**Arabidopsis thaliana Protein TORNADO 2 (TRN2) [Q9FIQ5]**

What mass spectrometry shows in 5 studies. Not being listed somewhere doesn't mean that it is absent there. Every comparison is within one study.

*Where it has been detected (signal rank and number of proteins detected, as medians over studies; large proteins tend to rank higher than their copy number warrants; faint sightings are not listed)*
- cell suspension culture; #2400 of 4800 (1 study)
- whole plant; #5300 of 10000 (1 study)

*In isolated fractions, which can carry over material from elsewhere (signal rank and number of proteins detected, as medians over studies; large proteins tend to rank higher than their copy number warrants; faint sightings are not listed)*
- cultured cells, clathrin-coated vesicles; #460 of 3400 (1 study)
- root, plasma membrane; #1400 of 4800 (1 study)

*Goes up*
- roots of 11-day-old Arabidopsis thaliana seedlings | 10 mM KNO3 vs 1 mM KNO3, in Col-0 wild type | 3.1-fold (n=4)

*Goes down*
- Arabidopsis thaliana cell suspension cultures | light-grown vs dark-grown | 2.2-fold (n=4)